## Mus musculus Sdc2 Syndecan-2

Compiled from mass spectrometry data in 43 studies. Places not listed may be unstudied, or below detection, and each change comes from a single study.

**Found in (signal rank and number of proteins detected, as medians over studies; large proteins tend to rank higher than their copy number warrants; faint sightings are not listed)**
* fibroblasts; rank 2900 of 7900 (1 study)
* CLU177 cells; rank 2400 of 4100 (1 study)
* embryonic fibroblasts; rank 3400 of 6700 (7 studies, 2800 to 5900)
* colon epithelium (Mus musculus with Citrobacter rodentium); rank 3300 of 6300 (1 study)
* tenocytes; rank 3500 of 6200 (1 study)
* NIH-3T3 cells; rank 3400 of 5800 (2 studies, 2700 to 4000)
* brain; rank 4100 of 8300 (5 studies, 2700 to 6300)
* kidney tubules; rank 3800 of 6600 (1 study)
* cortical neurons; rank 4400 of 8600 (1 study)
* hypothalamus; rank 3800 of 6300 (3 studies, 2200 to 4500)
* glomeruli; rank 4800 of 9700 (1 study)
* spinal cord; rank 4000 of 6900 (1 study)
* cerebral cortex; rank 4100 of 6800 (2 studies)
* anterior presomitic mesoderm; rank 4400 of 7800 (1 study)
* ML-1 cells; rank 4400 of 7000 (1 study)
* podocytes; rank 4600 of 7400 (1 study)
* somites; rank 4700 of 7800 (1 study)
* posterior presomitic mesoderm; rank 4700 of 7800 (1 study)
* hippocampus; rank 4900 of 7800 (2 studies, 4800 to 5000)
* kidney; rank 5000 of 7900 (3 studies, 1600 to 7200)
* colon epithelial cells; rank 4800 of 6800 (1 study)
* hepatoma cells; rank 5400 of 8600 (1 study)
* striatum; rank 5500 of 8300 (2 studies, 5300 to 5700)

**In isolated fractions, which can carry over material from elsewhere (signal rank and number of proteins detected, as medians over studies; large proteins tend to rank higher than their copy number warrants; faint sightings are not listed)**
* E0771 LM2 cells, plasma membrane; rank 680 of 3300 (1 study)
* kidney, nuclear extract; rank 1300 of 7200 (1 study)

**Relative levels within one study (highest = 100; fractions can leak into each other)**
* kidney 100, brain 51, liver 43
* fractions of 4T1 cells: small extracellular vesicles 100, blebbisomes 77, motile vesicles 20, 2800 g pellet 14, down to large extracellular vesicles 14

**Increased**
* C2C12 mouse myotubes; T-cadherin siRNA vs control siRNA: 1.5-fold (n=4)
* primary hepatocytes isolated from mouse liver, cultured; Lrrc58 siRNA B vs scramble siRNA: 1.4-fold (n=5)
* livers of adult female mice after 24 h fasting; hepatocyte Tsc1 knockout with RagA GTP vs wild type: 1.5-fold (n=4)

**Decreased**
* mouse embryonic fibroblasts and early iPSC colonies during reprogramming with Yamanaka factors; day 3 vs day 0 of reprogramming, wild-type: 4.7-fold (n=3)
* mouse embryonic fibroblasts and early iPSC colonies during reprogramming with Yamanaka factors; day 3 vs day 0 of reprogramming, CYLD-deficient: 3-fold (n=3)
* matrix vesicles isolated from extracellular matrix of MC3T3-E1 mouse osteoblast cultures; day 21 vs day 7 of osteogenic differentiation: 1.9-fold (n=3)
* NIH3T3 mouse fibroblast stable clones expressing human Erk1; day 3 vs day 1 after plating, Erk1 R84H: 2.4-fold (n=3)

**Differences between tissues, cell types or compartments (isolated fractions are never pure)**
* extracellular vesicles from mouse 4T1 breast cancer cells; MoVes vs small EVs: 4.5-fold lower (n=3)
* Mus musculus; kidney vs brain: 2-fold higher (n=2)
* Mus musculus nuclear extract; kidney vs liver, ZT4: 4.2-fold higher (n=3)
* Mus musculus nuclear extract; kidney vs liver, ZT7: 4.4-fold higher (n=3)
* Mus musculus nuclear extract; lung vs liver, ZT7: 1.9-fold higher (n=3)

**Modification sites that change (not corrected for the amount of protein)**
* S188 phosphorylation (P43407): mouse 3T3-L1 adipocytes differentiated in culture; dexamethasone vs untreated, both insulin-stimulated: 3.1-fold lower (n=4)
* S189 phosphorylation (P43407): mouse NIH3T3 cell clones stably expressing human Erk1; day 3 vs day 1 after plating, Erk1 R84H: 2.8-fold lower (n=3)
* S189 phosphorylation (P43407): mouse NIH3T3 cell clones stably expressing human Erk1; day 3 vs day 1 after plating, Erk1 R84S: 3.8-fold lower (n=3)
* Y201 phosphotyrosine (P43407): mouse NMuMG mammary epithelial cells stably expressing the indicated construct; Fgfr2 lacking exon 18 vs full-length Fgfr2: 2.3-fold higher (n=3)